Title: smpB (SsrA-binding protein) in Bacteroides thetaiotaomicron

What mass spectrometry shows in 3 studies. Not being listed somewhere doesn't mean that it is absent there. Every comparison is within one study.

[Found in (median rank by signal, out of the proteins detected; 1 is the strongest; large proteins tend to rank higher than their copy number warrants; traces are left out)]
• cultured cells (Bacteroides thetaiotaomicron with Agathobacter rectalis)  #1200 of 2000 (1 study)
• cultured cells  #1400 of 2100 (2 studies, 1400 to 1500)

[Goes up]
• Bacteroides thetaiotaomicron VPI-5482 cultures in minimal medium; egg-white protein vs glucose as sole carbon source: quantified only in Egg white (n=3)
• Bacteroides thetaiotaomicron VPI-5482 cultures in minimal medium; soy protein vs glucose as sole carbon source: quantified only in Soy protein (n=3)
• Bacteroides thetaiotaomicron VPI-5482 cultures in minimal medium; yeast protein vs glucose as sole carbon source: quantified only in Yeast protein (n=3)
• whole cells of Bacteroides thetaiotaomicron VPI-5482; BT1221 (G6PDH) deletion vs wild type: 1.5-fold (n=6)